**ACyLtransferase-like (acl-9), Caenorhabditis elegans**

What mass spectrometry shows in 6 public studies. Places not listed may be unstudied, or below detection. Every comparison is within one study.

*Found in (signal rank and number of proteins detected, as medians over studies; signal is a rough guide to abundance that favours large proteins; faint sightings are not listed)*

young adult	no. 2800 of 4900 (1 study)
whole organism	no. 3200 of 5300 (1 study)
whole animal	no. 3500 of 5500 (2 studies, 3200 to 3800)

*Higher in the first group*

single whole adult Caenorhabditis elegans worms; adult day 10 vs adult day 1: 1.7× (n=10)

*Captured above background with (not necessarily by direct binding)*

streptavidin pull-downs from whole-worm lysates of Caenorhabditis elegans; SUTU-7::TurboID pull-down vs rab-3 promoter TurboID control pull-down: quantified only in SUTU-7 TurboID (n=3)